Glucosamine-6-phosphate deaminase 1 (GNPDA1), Homo sapiens (entries 1 to 257 of 1028)

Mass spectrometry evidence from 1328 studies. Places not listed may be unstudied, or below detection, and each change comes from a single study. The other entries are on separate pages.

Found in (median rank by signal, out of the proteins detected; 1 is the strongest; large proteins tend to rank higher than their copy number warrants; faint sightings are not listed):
  2-cell embryo: #160 of 6100 (1 study)
  germinal vesicle oocytes: #220 of 6000 (1 study)
  UMRC-2 cells: #170 of 2400 (1 study)
  Panc 10.05 cells: #340 of 5500 (1 study)
  iPSC-derived macrophages: #310 of 4500 (4 studies, 130 to 500)
  microglia: #400 of 7200 (1 study)
  NIH:OVCAR-3 cells: #330 of 4900 (1 study)
  HCCLM3 cells: #400 of 5800 (1 study)
  iPSC-derived microglia: #360 of 4800 (4 studies, 96 to 570)
  gingival fibroblasts (Homo sapiens with Human alphaherpesvirus 1): #400 of 5200 (1 study)
  blastocyst: #420 of 5800 (1 study)
  iPSC-derived midbrain progenitor cells: #460 of 6700 (1 study)
  SW1463 cells: #530 of 8600 (1 study)
  KM12C cells: #490 of 6800 (1 study)
  CaOV3 cells: #430 of 5000 (1 study)
  OVSAHO cells: #440 of 5000 (1 study)
  KM12SM cells: #520 of 6700 (1 study)
  iPSC-derived dopaminergic neurons: #600 of 8800 (1 study)
  ES-2 cells: #470 of 4800 (1 study)
  IGROV1 cells: #490 of 5200 (1 study)
  KURAMOCHI cells: #490 of 5100 (1 study)
  retinal pigment epithelium: #590 of 7100 (1 study)
  kidney tubulointerstitium: #580 of 6800 (1 study)
  MM.1S cells: #550 of 5600 (8 studies, middle half 480 to 1600)
  SK-MEL-2 cells: #600 of 6600 (1 study)
  A375R cells: #560 of 5600 (1 study)
  iPSC-derived retinal pigment epithelium: #660 of 7600 (1 study)
  SK-HEP-1 cells: #460 of 3600 (1 study)
  patient-derived tumoroids: #630 of 6600 (1 study)
  JHOC-5 cells: #660 of 6900 (2 studies, 360 to 960)
  lens: #240 of 880 (2 studies, 220 to 250)
  SK-N-BE(2)-C cells: #550 of 4700 (1 study)
  articular chondrocytes: #690 of 7200 (1 study)
  Flp-In 293 cells: #740 of 7700 (1 study)
  choroid plexus organoids: #690 of 6300 (1 study)
  SW480 cells: #710 of 6700 (8 studies, middle half 640 to 1100)
  osteosarcoma cells: #740 of 7100 (1 study)
  endometrium: #550 of 4000 (1 study)
  iPSC-derived midbrain dopaminergic neurons: #730 of 6800 (2 studies, 560 to 900)
  circulating osteoprogenitor cells: #480 of 2900 (1 study)
  medulla oblongata: #490 of 2900 (1 study)
  telencephalic organoids: #700 of 5900 (1 study)
  HCC1937 cells: #590 of 4100 (1 study)
  dermal interstitial fluid: #330 of 1300 (1 study)
  epithelial cells: #510 of 2900 (1 study)
  WM239A cells: #810 of 7200 (1 study)
  Hs 578T cells: #710 of 5500 (1 study)
  BT-549 cells: #740 of 5900 (4 studies, 630 to 1100)
  MIA PaCa-2 cells: #690 of 5200 (12 studies, middle half 540 to 910)
  trophectoderm-like cells: #900 of 8600 (1 study)
  iPSC-derived neuronal cells: #850 of 7600 (1 study)
  iPSC-derived myoblasts: #740 of 5700 (1 study)
  adipose tissue mast cells: #530 of 3000 (1 study)
  anterior lens capsule: #720 of 5500 (1 study)
  SK-MEL-147 cells: #890 of 8000 (1 study)
  LX-2 cells: #860 of 7300 (2 studies, 800 to 920)
  brain organoids (Homo sapiens with Oropouche virus): #730 of 5200 (1 study)
  stratum corneum: #600 of 3500 (1 study)
  Huh-7 Lunet cells: #520 of 2700 (1 study)
  pluripotent stem cells: #760 of 5600 (1 study)
  small airway: #520 of 2600 (1 study)
  tumor pericytes: #760 of 5600 (1 study)
  HAP1 cells: #860 of 7100 (10 studies, middle half 730 to 1400)
  RCC4 cells: #810 of 6300 (1 study)
  osteoblasts: #860 of 7100 (1 study)
  GP2d cells: #810 of 6200 (1 study)
  H1299 cells: #880 of 7300 (3 studies, 720 to 990)
  MDA-MB-415 cells: #660 of 4000 (1 study)
  EA.hy926 cells: #930 of 7900 (2 studies, 880 to 980)
  skin mast cells: #570 of 2900 (1 study)
  A549-ACE2 cells (Homo sapiens with Severe acute respiratory syndrome-related coronavirus): #800 of 5700 (1 study)
  Caki-2 cells: #610 of 3300 (1 study)
  jejunal enterocytes: #840 of 6200 (1 study)
  RKO cells: #810 of 5600 (8 studies, middle half 520 to 1100)
  kidney: #590 of 3000 (9 studies, middle half 540 to 830)
  MEL202 R625G-DEG cells: #960 of 7900 (1 study)
  HEK293 Flp-In cells: #1000 of 8400 (1 study)
  urothelial tumor cells: #670 of 3700 (1 study)
  Huh1 cells: #840 of 5900 (2 studies, 760 to 920)
  alveoli: #410 of 1400 (1 study)
  BLM cells: #970 of 7700 (1 study)
  parietal cortex: #670 of 3700 (1 study)
  MFM223 and MDA-MB-231 cells: #920 of 6900 (1 study)
  2102Ep cells: #620 of 3200 (1 study)
  seminal vesicle: #470 of 1800 (1 study)
  HPNE cells: #780 of 4900 (1 study)
  GSC456 glioblastoma stem cells: #930 of 7000 (1 study)
  H441 cells: #980 of 7600 (3 studies, 840 to 1800)
  femoral artery: #680 of 3600 (1 study)
  neural progenitor cells: #860 of 5700 (5 studies, 660 to 1100)
  naive T cells: #830 of 5400 (1 study)
  monocyte-derived macrophages: #700 of 3900 (10 studies, middle half 480 to 890)
  pancreatic β-like cell spheroids: #550 of 2400 (1 study)
  kidney cortex: #640 of 3100 (3 studies, 580 to 790)
  pancreatic stellate cells: #740 of 4200 (1 study)
  patient-derived glioblastoma cells: #740 of 4100 (1 study)
  OVCAR-3 cells: #990 of 7300 (3 studies, 730 to 3400)
  ChiPS4 cells: #720 of 3900 (1 study)
  1321N1 cells: #1200 of 11000 (1 study)
  UPMM2 cells: #640 of 3000 (1 study)
  tear fluid: #610 of 2700 (6 studies, 400 to 860)
  epithelium overlying fibroblastic foci: #590 of 2500 (1 study)
  cerebral organoids: #920 of 6100 (7 studies, 300 to 1400)
  urinary bladder: #800 of 4600 (1 study)
  semen: #500 of 1800 (1 study)
  Panc-1 cells: #910 of 5900 (7 studies, 580 to 1900)
  cultured cancer cells: #1100 of 8300 (1 study)
  limbal epithelial stem cells: #770 of 4100 (1 study)
  MRC-5 cells (Homo sapiens with Simian adenovirus Y25 with Severe acute respiratory syndrome coronavirus 2): #930 of 5900 (1 study)
  786-O cells: #280 of 550 (3 studies, 150 to 1200)
  92-1 cells: #660 of 2900 (1 study)
  ACHN cells: #710 of 3400 (1 study)
  Caco-2 cells: #850 of 4900 (6 studies, 400 to 1100)
  AsPC-1 cells: #770 of 4000 (3 studies, 590 to 980)
  endothelial cells: #800 of 4300 (1 study)
  A431 cells: #960 of 6200 (4 studies, 530 to 1800)
  anus: #620 of 2600 (1 study)
  SK-MEL-28 cells: #1000 of 7000 (2 studies, 990 to 1000)
  ECRF24 cells: #700 of 3300 (1 study)
  brain endothelial cells: #1100 of 8500 (1 study)
  HMC3 cells: #1100 of 8200 (1 study)
  umbilical vein endothelial cells: #920 of 5600 (4 studies, 380 to 1700)
  Caco-2 cells (Homo sapiens with Severe acute respiratory syndrome coronavirus 2): #880 of 5100 (4 studies, 630 to 1200)
  internal thoracic artery endothelial cells: #680 of 3000 (1 study)
  LGG275 astrocytoma cells: #900 of 5300 (1 study)
  dentate gyrus: #870 of 4900 (1 study)
  ovarian tumor: #1100 of 7300 (3 studies, 950 to 1600)
  HT-1080 cells: #890 of 5000 (5 studies, 540 to 1500)
  bladder cancer cell lines: #870 of 4900 (1 study)
  cardiac endothelial cells: #1200 of 8400 (1 study)
  SK-N-BE(2) cells: #1000 of 6600 (2 studies, 480 to 1600)
  dermal microvascular endothelial cells: #1000 of 6700 (2 studies, 810 to 1300)
  macrophages: #760 of 3600 (2 studies, 500 to 1000)
  Ewing sarcoma cells: #1100 of 7300 (1 study)
  UPMM3 cells: #720 of 3200 (1 study)
  Jurkat cells: #1000 of 6300 (16 studies, middle half 810 to 1500)
  THP-1 macrophages: #880 of 4800 (10 studies, middle half 650 to 1200)
  HPAC cells: #830 of 4300 (2 studies, 700 to 960)
  HBEC3-KT cells: #870 of 4600 (1 study)
  renal proximal tubular epithelial cells: #1100 of 7500 (1 study)
  jejunal enteroids: #1000 of 6700 (1 study)
  CD4+ T cells: #1100 of 7700 (3 studies, 1100 to 2800)
  organotypic epidermis: #1000 of 6700 (1 study)
  NCI-H292 cells: #580 of 2000 (1 study)
  pleura: #960 of 5500 (1 study)
  A375 cells: #990 of 5900 (14 studies, middle half 800 to 1300)
  SW48 cells: #750 of 3400 (1 study)
  frontal cortex: #780 of 3700 (5 studies, 590 to 900)
  Calu-3 cells (Homo sapiens with Severe acute respiratory syndrome coronavirus 2): #1100 of 7400 (4 studies, 620 to 1600)
  SW620 cells: #1000 of 6500 (5 studies, 760 to 1400)
  SNU-C5 cells (Homo sapiens with Escherichia coli): #1200 of 9100 (1 study)
  PNT1A cells: #950 of 5300 (1 study)
  oocytes: #570 of 1900 (1 study)
  thyroid gland: #820 of 4000 (3 studies, 760 to 1200)
  RD cells (Homo sapiens with Enterovirus A71): #670 of 2600 (1 study)
  brainstem: #830 of 4000 (1 study)
  cortical organoids: #910 of 4900 (4 studies, 770 to 1700)
  lentoid bodies: #1200 of 8700 (1 study)
  aortic endothelial cells: #1000 of 6100 (2 studies, 900 to 1200)
  giant cell tumor of bone cells: #1100 of 7000 (1 study)
  PC-3 and PC-3M cells: #680 of 2600 (1 study)
  N/TERT keratinocytes: #900 of 4700 (1 study)
  SNU-C5 cells: #1200 of 8000 (1 study)
  NB1 cells: #1200 of 8300 (2 studies, 850 to 1600)
  PL45 cells: #660 of 2500 (1 study)
  neuroblastoma cells: #820 of 3800 (1 study)
  iPSC-derived cardiomyocyte differentiation culture: #880 of 4400 (1 study)
  memory T cells: #990 of 5500 (1 study)
  kidney tubular epithelial cells: #1300 of 9200 (1 study)
  jejunal mucosa: #1100 of 6400 (1 study)
  renal proximal tubular epithelial cells (Homo sapiens with BK polyomavirus): #1200 of 7500 (1 study)
  MOLT-4 cells: #1000 of 5600 (2 studies, 670 to 1400)
  kidney endothelial cells: #1300 of 8500 (1 study)
  differentiated neural progenitor cells: #1100 of 5900 (1 study)
  MNT-1 cells: #1000 of 5800 (2 studies, 980 to 1100)
  glioblastoma tumor: #770 of 3100 (1 study)
  GAMG cells: #1200 of 7000 (2 studies, 1100 to 1200)
  SKOV3-IP1 cells: #1100 of 6300 (1 study)
  UM-UC-3 cells: #890 of 4100 (2 studies, 600 to 1200)
  imBMEP-A cells: #820 of 3500 (1 study)
  U-87 MG cells: #1000 of 5200 (4 studies, 420 to 1300)
  IMR-90 cells: #1200 of 7500 (1 study)
  Huh7 cells (Homo sapiens with SARS coronavirus): #1100 of 6500 (1 study)
  SK-OV-3 cells: #970 of 4800 (3 studies, 680 to 1700)
  lung endothelial cells: #1300 of 8500 (1 study)
  HT-29 cells: #1300 of 8300 (4 studies, 970 to 1500)
  stem cell-derived cerebral organoids: #1000 of 5600 (1 study)
  occipital cortex: #860 of 3800 (1 study)
  tear fluid and conjunctival cells: #460 of 1100 (1 study)
  SUM159PT cells: #1100 of 5600 (5 studies, 590 to 1800)
  articular cartilage: #870 of 3800 (2 studies, 360 to 1400)
  prefrontal cortex: #1000 of 5100 (2 studies, 490 to 1500)
  teratoma: #830 of 3400 (1 study)
  pancreatic duct-like organoids: #1000 of 5200 (2 studies, 900 to 1100)
  A549 cells (Homo sapiens with Influenza A virus): #1200 of 7100 (4 studies, 960 to 2000)
  UPMD2 cells: #800 of 3200 (1 study)
  olfactory bulb: #790 of 3000 (2 studies, 770 to 810)
  skeletal muscle myotubes: #840 of 3400 (2 studies, 580 to 1100)
  neural stem cells: #1300 of 8400 (2 studies, 1000 to 1600)
  hepatic progenitor cells: #830 of 3400 (1 study)
  K029A cells: #1200 of 6600 (1 study)
  SiHa cells (Homo sapiens with Human papillomavirus type 16): #900 of 3900 (1 study)
  induced pluripotent stem cells: #1200 of 7000 (20 studies, middle half 850 to 1500)
  SH-SY5Y cells: #1200 of 7300 (14 studies, middle half 900 to 1400)
  ovary: #870 of 3600 (2 studies, 670 to 1100)
  keratinocytes: #920 of 4000 (5 studies, 530 to 2000)
  SF188 cells: #770 of 2800 (1 study)
  temporal lobe: #900 of 3800 (1 study)
  urothelial tumoroids: #900 of 3800 (1 study)
  PLB-985 cells: #1100 of 5900 (1 study)
  Patu-T cells: #770 of 2800 (1 study)
  HUVEC: #1200 of 6300 (6 studies, 520 to 2600)
  blood neutrophils: #910 of 3800 (9 studies, middle half 910 to 1000)
  U251 cells: #1100 of 5400 (3 studies, 1000 to 1600)
  3D intestinal model: #480 of 1100 (1 study)
  hepatocyte-like cells: #850 of 3300 (1 study)
  NCI-H1975 cells: #1100 of 5500 (2 studies, 700 to 1500)
  RPMI-8226 cells: #1200 of 6200 (2 studies, 750 to 1600)
  red blood cells: #420 of 800 (4 studies, 240 to 480)
  substantia nigra: #1000 of 4800 (3 studies, 720 to 1100)
  cerebellum: #910 of 3700 (5 studies, 780 to 1700)
  NCI-H2030 cells: #1100 of 5600 (2 studies, 1100 to 1200)
  BT12 cells: #730 of 2400 (1 study)
  MelJuSo cells: #1100 of 5000 (2 studies, 910 to 1200)
  CD4+CCR6+ T cells: #1100 of 5000 (1 study)
  vertebral bone marrow: #420 of 760 (1 study)
  chronic lymphocytic leukemia cells: #940 of 3800 (3 studies, 920 to 1100)
  LS180 cells: #1600 of 11000 (1 study)
  LS1034 cells: #1400 of 7900 (1 study)
  intestinal epithelial cell monolayers: #1100 of 5500 (1 study)
  dorsolateral prefrontal cortex: #820 of 2800 (1 study)
  ventricular zone: #780 of 2600 (1 study)
  meibomian gland carcinoma cells: #940 of 3800 (1 study)
  LPS141 cells: #1300 of 6600 (1 study)
  blood outgrowth endothelial cells: #1400 of 8300 (1 study)
  QBI-293 cells: #1300 of 7000 (1 study)
  mammary xenograft tumor (Homo sapiens with Mus musculus): #1400 of 8100 (1 study)
  Mast97 cells: #1400 of 8700 (1 study)
  tumor interstitial fluid: #730 of 2200 (1 study)
  HD-MB03 cells: #1000 of 4300 (2 studies, 560 to 1500)
  pericytes: #1300 of 6500 (1 study)
  left atrium: #1100 of 5300 (1 study)
  PC-3 cells: #1200 of 5800 (10 studies, middle half 970 to 1500)
  H4 cells: #1100 of 5100 (1 study)
  NT2 cells: #1200 of 6100 (2 studies, 900 to 1500)
  LS174T cells: #1100 of 4700 (2 studies, 890 to 1300)
  cartilage chondrocytes: #880 of 3100 (1 study)
  dental pulp: #470 of 870 (1 study)
  appendix: #710 of 2000 (1 study)
  A2780 cells: #1200 of 6100 (4 studies, 470 to 1900)
  MAST109 cells: #1500 of 8700 (1 study)
  C3A cells: #930 of 3400 (1 study)
  iPS cells: #920 of 3400 (5 studies, 810 to 1700)
  skin organoid epidermis: #1300 of 7100 (1 study)
  H226 cells: #900 of 3100 (1 study)
  iris: #840 of 2800 (1 study)
  COR-L24 cells: #1500 of 8500 (1 study)